LOC100194138 – Coatomer subunit gamma in Zea mays [B6SV32]

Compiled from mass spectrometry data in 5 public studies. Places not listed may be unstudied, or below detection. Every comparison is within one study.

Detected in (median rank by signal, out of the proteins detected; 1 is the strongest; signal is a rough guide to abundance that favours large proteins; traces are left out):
root | no. 520 of 1600 (4 studies, 410 to 2400)

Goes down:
roots of greenhouse-grown maize plants inoculated with Andropogon virginicus soil rhizobiota; drought (40% field capacity) vs ambient moisture (80% field capacity), both with autoclaved inoculum: 1.8x (n=3)

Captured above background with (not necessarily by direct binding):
streptavidin pull-downs from shoot apices of maize plants treated with biotin vs streptavidin pull-downs from shoot apices of maize non-transgenic plants treated with biotin; BAM1D-TurboID pull-down vs non-transgenic pull-down: quantified only in BAM1D-Turbo (n=3)